## NAMPT (Nicotinamide phosphoribosyltransferase) in Homo sapiens (entries 1 to 275 of 1377)

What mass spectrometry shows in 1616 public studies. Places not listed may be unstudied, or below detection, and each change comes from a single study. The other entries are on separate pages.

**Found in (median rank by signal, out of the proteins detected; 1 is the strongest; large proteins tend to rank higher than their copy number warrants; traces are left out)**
- epithelial cells | rank 20 of 2900 (1 study)
- HCCLM3 cells | rank 30 of 5800 (1 study)
- H441 cells | rank 67 of 7600 (3 studies, 55 to 440)
- A-498 cells | rank 58 of 5300 (2 studies, 33 to 82)
- glioblastoma tumor | rank 54 of 3100 (1 study)
- DKFZ-BT66 cells | rank 75 of 5700 (1 study)
- prostate cancer organoids | rank 89 of 7100 (1 study)
- LM2 cells | rank 93 of 7400 (1 study)
- U-87 MG cells | rank 79 of 5200 (4 studies, 23 to 190)
- liver endothelial cells | rank 100 of 8400 (1 study)
- skin organoid epidermis | rank 94 of 7100 (1 study)
- organotypic epidermis | rank 94 of 6700 (1 study)
- monocytes (Homo sapiens with Zika virus) | rank 62 of 2800 (1 study)
- EBC-1 cells | rank 82 of 5000 (2 studies, 56 to 110)
- H1944 cells | rank 61 of 2700 (1 study)
- placenta barrier model | rank 110 of 7000 (1 study)
- ABC-1 cells | rank 73 of 3300 (1 study)
- HepaRG cells | rank 60 of 2200 (3 studies, 49 to 100)
- H226 cells | rank 76 of 3100 (1 study)
- cholangiocytes | rank 120 of 7500 (1 study)
- monocytes | rank 82 of 3000 (3 studies, 53 to 1100)
- lung endothelial cells | rank 160 of 8500 (1 study)
- urothelial tumoroids | rank 110 of 3800 (1 study)
- myospheres | rank 86 of 2500 (1 study)
- pericytes (Homo sapiens with Human immunodeficiency virus 1 with Severe acute respiratory syndrome coronavirus 2) | rank 150 of 6500 (1 study)
- H4 cells | rank 130 of 5100 (1 study)
- pericytes (Homo sapiens with Severe acute respiratory syndrome coronavirus 2) | rank 150 of 6500 (1 study)
- cardiac endothelial cells | rank 170 of 8400 (1 study)
- HCC827 cells | rank 120 of 4500 (2 studies, 91 to 160)
- neutrophils | rank 100 of 3100 (4 studies, 96 to 140)
- BT-549 cells | rank 140 of 5900 (4 studies, 40 to 220)
- SiHa cells (Homo sapiens with Human papillomavirus type 16) | rank 120 of 3900 (1 study)
- MDA-MB-436 cells | rank 78 of 1600 (1 study)
- blood neutrophils | rank 120 of 3500 (10 studies, middle half 90 to 210)
- PNT1A cells | rank 150 of 5300 (1 study)
- NCI-H929 cells | rank 190 of 8500 (1 study)
- internal thoracic artery endothelial cells | rank 120 of 3000 (1 study)
- brain endothelial cells | rank 200 of 8500 (1 study)
- MNT-1 cells | rank 170 of 5800 (2 studies, 120 to 210)
- MCF7 and T47D cells | rank 200 of 7400 (1 study)
- HCA2 fibroblasts | rank 100 of 2000 (1 study)
- NCI-H1975 cells | rank 170 of 5500 (2 studies, 51 to 300)
- cartilage chondrocytes | rank 130 of 3100 (1 study)
- trophectoderm stem cells | rank 130 of 3000 (1 study)
- dermal lymphatic endothelial cells | rank 160 of 4600 (1 study)
- CaOV3 cells | rank 170 of 5000 (1 study)
- BxPC-3 cells | rank 140 of 3300 (3 studies, 140 to 280)
- granulosa cells | rank 160 of 4000 (4 studies, 66 to 230)
- kidney endothelial cells | rank 230 of 8500 (1 study)
- blood outgrowth endothelial cells | rank 230 of 8300 (1 study)
- fibroblasts (Homo sapiens with human cytomegalovirus) | rank 210 of 6600 (1 study)
- urothelial tumor cells | rank 160 of 3700 (1 study)
- MDA-MB-231-LM2 cells | rank 200 of 5600 (1 study)
- aortic endothelial cells | rank 210 of 6100 (2 studies)
- anterior lens capsule | rank 200 of 5500 (1 study)
- tumor pericytes | rank 200 of 5600 (1 study)
- OVSAHO cells | rank 190 of 5000 (1 study)
- DU145 cells | rank 220 of 6200 (2 studies, 140 to 300)
- primary hepatocytes | rank 200 of 4900 (3 studies, 75 to 270)
- OECM-1 cells | rank 230 of 6700 (1 study)
- Calu-3 cells (Homo sapiens with Severe acute respiratory syndrome coronavirus 2) | rank 250 of 7400 (4 studies, 120 to 500)
- PSN1 cells | rank 270 of 8900 (1 study)
- lymphoma cell lines | rank 280 of 9100 (1 study)
- bronchial epithelial cells (Homo sapiens with Severe acute respiratory syndrome coronavirus 2) | rank 220 of 5400 (1 study)
- A549 cells (Homo sapiens with Influenza B virus) | rank 220 of 5300 (1 study)
- liver sinusoidal endothelial cells | rank 250 of 6800 (1 study)
- lung microvascular endothelial cells | rank 200 of 4600 (1 study)
- endothelial colony forming cells | rank 270 of 8300 (1 study)
- MDA-MB-231 cells | rank 200 of 4100 (40 studies, middle half 110 to 310)
- pericytes | rank 250 of 6500 (1 study)
- bronchial epithelial cells (Homo sapiens with Severe acute respiratory syndrome-related coronavirus) | rank 230 of 5400 (1 study)
- GAMG cells | rank 260 of 7000 (2 studies, 180 to 350)
- aortic smooth muscle cells | rank 230 of 5300 (1 study)
- intestinal epithelial cell monolayers | rank 230 of 5500 (1 study)
- monocyte-derived mature dendritic cells (Homo sapiens with Human alphaherpesvirus 1) | rank 200 of 3900 (1 study)
- dermal microvascular endothelial cells | rank 260 of 6700 (2 studies, 81 to 450)
- mature monocyte-derived dendritic cells (Homo sapiens with human herpesvirus 1) | rank 200 of 3800 (1 study)
- H1299 cells | rank 280 of 7300 (3 studies, 220 to 680)
- CFPAC-1 cells | rank 150 of 2200 (2 studies, 91 to 220)
- low-grade serous ovarian carcinoma cell lines | rank 240 of 5500 (1 study)
- OE33 cells | rank 230 of 4600 (2 studies, 220 to 230)
- gingival crevicular fluid (Homo sapiens with microbial community) | rank 170 of 2500 (1 study)
- HUVEC | rank 270 of 6000 (7 studies, 150 to 520)
- choroid plexus organoids | rank 270 of 6300 (1 study)
- metastatic tumor | rank 160 of 2100 (1 study)
- SK-N-SH cells (Homo sapiens with Severe acute respiratory syndrome coronavirus 2) | rank 240 of 4600 (1 study)
- SCC13 cells | rank 230 of 4400 (1 study)
- SNU-475 cells | rank 110 of 1000 (1 study)
- monocyte-derived mature dendritic cells (Homo sapiens with Human alphaherpesvirus 2) | rank 220 of 3900 (1 study)
- iPSC-derived myoblasts | rank 270 of 5700 (1 study)
- K029A cells | rank 290 of 6600 (1 study)
- SCaBER cells | rank 260 of 5400 (1 study)
- A549-ACE2 cells (Homo sapiens with Severe acute respiratory syndrome-related coronavirus) | rank 270 of 5700 (1 study)
- pancreatic ductal adenocarcinoma cells | rank 140 of 1400 (1 study)
- GSC456 glioblastoma stem cells | rank 310 of 7000 (1 study)
- AGS cells | rank 270 of 5300 (3 studies, 230 to 270)
- dermal interstitial fluid | rank 130 of 1300 (1 study)
- SK-MEL-239 cells | rank 250 of 4700 (1 study)
- coronary artery endothelial cells | rank 230 of 3900 (4 studies, 210 to 480)
- colorectal tumor | rank 240 of 4000 (5 studies, 190 to 520)
- OPM-2 cells | rank 340 of 8100 (1 study)
- HaCaT cells (Homo sapiens with Human alphaherpesvirus 1) | rank 280 of 5800 (1 study)
- kidney tubular epithelial cells | rank 370 of 9200 (1 study)
- LP-1 cells | rank 350 of 8100 (1 study)
- IGROV1 cells | rank 280 of 5200 (1 study)
- podocytes | rank 200 of 2700 (2 studies, 140 to 260)
- SD-1 cells | rank 300 of 5700 (1 study)
- PL45 cells | rank 200 of 2500 (1 study)
- menstrual blood-derived mesenchymal stem cells | rank 140 of 1300 (1 study)
- lymphoblastoid cells | rank 240 of 3600 (2 studies, 210 to 270)
- A549 cells (Homo sapiens with Influenza A virus) | rank 340 of 7100 (4 studies, 99 to 700)
- BT-20 cells | rank 310 of 6000 (2 studies, 170 to 460)
- WM239A cells | rank 340 of 7200 (1 study)
- SCC61 cells | rank 240 of 3300 (1 study)
- Huh1 cells | rank 320 of 5900 (2 studies, 280 to 360)
- NCI-H838 cells | rank 230 of 3100 (1 study)
- Hs 766T cells | rank 200 of 2400 (2 studies, 120 to 280)
- A549 cells | rank 330 of 6200 (32 studies, middle half 190 to 550)
- mature monocyte-derived dendritic cells | rank 260 of 3800 (1 study)
- mature monocyte-derived dendritic cells (Homo sapiens with human herpesvirus 2) | rank 260 of 3800 (1 study)
- triple-negative breast cancer cells | rank 200 of 2300 (1 study)
- DAOY cells | rank 330 of 5900 (2 studies, 200 to 460)
- lung tumor | rank 300 of 4700 (5 studies, 190 to 620)
- N/TERT keratinocytes | rank 300 of 4700 (1 study)
- Calu-3 cells | rank 370 of 7400 (2 studies, 120 to 630)
- cultured cancer cells | rank 400 of 8300 (1 study)
- MEL202 R625G-DEG cells | rank 390 of 7900 (1 study)
- ECRF24 cells | rank 250 of 3300 (1 study)
- OKF6/TERT1 cells | rank 280 of 4100 (1 study)
- OCI-Ly1 cells | rank 390 of 7900 (1 study)
- H1792 cells | rank 240 of 2900 (1 study)
- articular chondrocytes | rank 380 of 7200 (1 study)
- HMy2.C1R cells | rank 390 of 7700 (1 study)
- SK-BR-3 cells | rank 340 of 5600 (3 studies, 330 to 1300)
- MFM223 and MDA-MB-231 cells | rank 380 of 6900 (1 study)
- KMS-34 cells | rank 310 of 4700 (1 study)
- HPAF-II cells | rank 240 of 2700 (3 studies, 210 to 260)
- cultured breast cell line | rank 380 of 6900 (1 study)
- HFFF2 cells (Homo sapiens with Human betaherpesvirus 5) | rank 380 of 6800 (1 study)
- pancreatic tumor epithelium | rank 260 of 3200 (1 study)
- BJ fibroblasts | rank 230 of 2500 (1 study)
- metastatic pancreatic ductal adenocarcinoma tumor | rank 380 of 7000 (1 study)
- brain microvascular endothelial cells | rank 320 of 4900 (5 studies, 270 to 570)
- SUM159PT cells | rank 340 of 5600 (6 studies, 160 to 670)
- osteosarcoma cells | rank 390 of 7100 (1 study)
- bone marrow leukemic blasts | rank 220 of 2200 (1 study)
- SaOS-2 cells | rank 390 of 7000 (1 study)
- monocyte-derived mature dendritic cells | rank 290 of 3900 (1 study)
- H460 cells | rank 330 of 4800 (2 studies, 160 to 490)
- umbilical vein endothelial cells | rank 300 of 4100 (6 studies, 190 to 960)
- tumor interstitial fluid | rank 180 of 1400 (2 studies, 150 to 200)
- stem cell-derived cardiomyocyte aggregates | rank 300 of 4000 (1 study)
- MIA PaCa-2 cells | rank 340 of 5100 (13 studies, middle half 270 to 460)
- MDA-MB-468 cells | rank 360 of 5600 (5 studies, 230 to 410)
- WPMY-1 cells | rank 270 of 3100 (1 study)
- intervertebral disc (Homo sapiens with Mycobacterium tuberculosis) | rank 180 of 1400 (1 study)
- cervical squamous cell carcinoma cells | rank 390 of 6300 (1 study)
- oral squamous cell carcinoma | rank 330 of 4600 (1 study)
- bronchial epithelial cells | rank 330 of 4600 (2 studies, 260 to 400)
- KM12C cells | rank 400 of 6800 (1 study)
- astrocytes (Homo sapiens with Severe acute respiratory syndrome coronavirus 2) | rank 370 of 5600 (1 study)
- GP2d cells | rank 390 of 6200 (1 study)
- melanoma | rank 430 of 7300 (3 studies, 120 to 550)
- KCNR cells | rank 480 of 8700 (1 study)
- hepatocyte spheroids | rank 290 of 3200 (3 studies, 150 to 470)
- alveolar type 2 epithelial cells | rank 260 of 2600 (1 study)
- THP-1 macrophages (Homo sapiens with Vaccinia virus) | rank 440 of 7200 (1 study)
- PLB-985 cells | rank 400 of 5900 (1 study)
- adrenal medulla | rank 260 of 2400 (1 study)
- liver spheroids | rank 320 of 3700 (2 studies, 180 to 460)
- ES-2 cells | rank 360 of 4800 (1 study)
- RKO cells | rank 380 of 5200 (9 studies, middle half 340 to 430)
- lung adenocarcinoma cells | rank 400 of 5600 (3 studies, 280 to 1400)
- H1975 cells | rank 290 of 3000 (1 study)
- head and neck squamous cell carcinoma tumor | rank 510 of 9200 (1 study)
- monocyte-derived macrophages | rank 320 of 3400 (11 studies, middle half 270 to 620)
- A2780 cells | rank 430 of 6100 (4 studies, 350 to 560)
- ocular surface | rank 220 of 1600 (1 study)
- A549-ACE2 cells (Homo sapiens with Severe acute respiratory syndrome coronavirus 2) | rank 410 of 5700 (3 studies, 300 to 520)
- mammary epithelial and breast cancer cell lines | rank 360 of 4300 (1 study)
- LS180 cells | rank 580 of 11000 (1 study)
- liver metastasis | rank 460 of 7000 (1 study)
- astrocytes (Homo sapiens with Human immunodeficiency virus 1 with Severe acute respiratory syndrome coronavirus 2) | rank 420 of 5600 (1 study)
- NCH82 cells | rank 280 of 2600 (1 study)
- macrophages | rank 340 of 3600 (2 studies, 58 to 610)
- SQ20B cells | rank 320 of 3200 (1 study)
- SU.86.86 cells | rank 500 of 7900 (1 study)
- C1R cells | rank 270 of 2200 (1 study)
- HFFF-TERT fibroblasts (Homo sapiens with human cytomegalovirus) | rank 430 of 5800 (1 study)
- luminal progenitor cells | rank 440 of 5800 (1 study)
- urothelial cells (Homo sapiens with BK polyomavirus) | rank 500 of 7500 (1 study)
- OV81.2 cells | rank 490 of 7200 (1 study)
- bone marrow-derived mesenchymal stromal cells | rank 150 of 650 (1 study)
- pancreatic tumor | rank 410 of 5100 (4 studies, 330 to 480)
- iPSC-derived macrophages | rank 390 of 4500 (4 studies, 99 to 2300)
- ACHN cells | rank 340 of 3400 (1 study)
- endothelial cells | rank 300 of 2700 (2 studies, 220 to 370)
- 451Lu cells | rank 370 of 4000 (1 study)
- ReN-derived astrocytes | rank 280 of 2300 (1 study)
- oral squamous cell carcinoma tissue | rank 240 of 1700 (1 study)
- naive pluripotent stem cells | rank 390 of 4300 (1 study)
- A549 cells (Homo sapiens with Severe acute respiratory syndrome coronavirus 2) | rank 380 of 4100 (4 studies, 120 to 520)
- testis | rank 450 of 5700 (1 study)
- synovial fibroblasts | rank 460 of 6000 (1 study)
- ovarian tumor | rank 510 of 7300 (3 studies, 420 to 640)
- renal proximal tubular epithelial cells | rank 520 of 7500 (1 study)
- NALM-6 cells | rank 540 of 8100 (1 study)
- white blood cells | rank 270 of 2100 (2 studies, 160 to 390)
- BT-474 cells | rank 460 of 5800 (4 studies, 350 to 620)
- urothelial cells | rank 520 of 7500 (1 study)
- A431 cells | rank 470 of 6200 (4 studies, 310 to 560)
- renal proximal tubular epithelial cells (Homo sapiens with BK polyomavirus) | rank 520 of 7500 (1 study)
- cytotrophoblast progenitor cells | rank 320 of 2900 (1 study)
- mitral valve | rank 330 of 3000 (1 study)
- SW1463 cells | rank 570 of 8600 (1 study)
- TT cells | rank 550 of 8100 (1 study)
- leukocytes | rank 180 of 880 (1 study)
- high-grade glioma | rank 360 of 3500 (2 studies, 300 to 430)
- A549-ACE2 cells | rank 470 of 5700 (3 studies, 320 to 790)
- MM.1S cells | rank 460 of 5600 (8 studies, middle half 370 to 580)
- nasal secretions | rank 230 of 1400 (1 study)
- SK-MEL-28 cells | rank 520 of 7000 (2 studies, 290 to 740)
- gastric tumor stroma | rank 240 of 1500 (1 study)
- KM12SM cells | rank 510 of 6700 (1 study)
- NIH:OVCAR-3 cells | rank 440 of 4900 (1 study)
- Panc 10.05 cells | rank 460 of 5500 (1 study)
- K562 cells | rank 480 of 5900 (24 studies, middle half 370 to 690)
- 2102Ep cells | rank 350 of 3200 (1 study)
- SW480 cells | rank 500 of 6500 (9 studies, middle half 230 to 640)
- pancreatic cancer cell lines | rank 370 of 3500 (1 study)
- liver microtissues | rank 230 of 1300 (1 study)
- Mast97 cells | rank 590 of 8700 (1 study)
- A375 cells | rank 480 of 5800 (15 studies, middle half 370 to 720)
- brown adipocytes | rank 350 of 3100 (1 study)
- RCC4 cells | rank 510 of 6300 (1 study)
- SNU-423 cells | rank 520 of 6600 (1 study)
- 1321N1 cells | rank 670 of 11000 (1 study)
- MAST109 cells | rank 600 of 8700 (1 study)
- hCMEC/D3 cells | rank 480 of 5500 (2 studies, 320 to 640)
- prostate tumor orthograft (Homo sapiens with Mus musculus) | rank 350 of 3000 (1 study)
- HPAC cells | rank 320 of 2400 (3 studies, 250 to 610)
- stratum corneum | rank 390 of 3500 (1 study)
- HK-2 cells (Homo sapiens with Severe acute respiratory syndrome coronavirus 2) | rank 430 of 4300 (1 study)
- COR-L24 cells | rank 600 of 8500 (1 study)
- cancer-associated fibroblasts | rank 530 of 6700 (2 studies, 370 to 700)
- DLD-1 cells | rank 420 of 4200 (8 studies, middle half 360 to 440)
- JeKo-1 cells | rank 490 of 5500 (1 study)
- NCI-H1568 cells | rank 550 of 7200 (1 study)
- SW1990 cells | rank 550 of 7000 (1 study)
- sputum | rank 250 of 1400 (4 studies, 160 to 380)
- pleura | rank 490 of 5500 (1 study)
- NB4 cells | rank 460 of 4900 (2 studies, 67 to 860)
- A431/CCKBR cells | rank 390 of 3500 (1 study)
- hepatocyte-like cells | rank 380 of 3300 (1 study)
- 143B cells | rank 450 of 4500 (1 study)
- A375R cells | rank 510 of 5600 (1 study)
- intervertebral disc | rank 250 of 1400 (1 study)
- fibroblasts (Homo sapiens with Human betaherpesvirus 5) | rank 560 of 6900 (1 study)
- lentoid bodies | rank 630 of 8700 (1 study)
- SF188 cells | rank 360 of 2800 (1 study)
- KURAMOCHI cells | rank 480 of 5100 (1 study)
- BPH1 cells | rank 270 of 1600 (1 study)
- OMM2.5 cells | rank 400 of 3400 (1 study)
- PC-3 cells | rank 520 of 5800 (10 studies, middle half 420 to 620)
- SGBS preadipocytes | rank 350 of 2600 (1 study)
- ovarian clear cell carcinoma cells | rank 540 of 6100 (1 study)
- JJN-3 cells | rank 640 of 8400 (1 study)
- kidney stone | rank 140 of 400 (1 study)
- HCC1937 cells | rank 440 of 4100 (1 study)
- HaCaT cells | rank 350 of 2500 (9 studies, middle half 340 to 430)
- iPS cells | rank 430 of 3800 (4 studies, 340 to 890)
- glioblastoma | rank 410 of 3400 (8 studies, middle half 160 to 650)
- HT-1080 cells | rank 500 of 5000 (5 studies, 330 to 660)
- liver | rank 490 of 4700 (21 studies, middle half 340 to 650)
- gingival fibroblasts (Homo sapiens with Human alphaherpesvirus 1) | rank 520 of 5200 (1 study)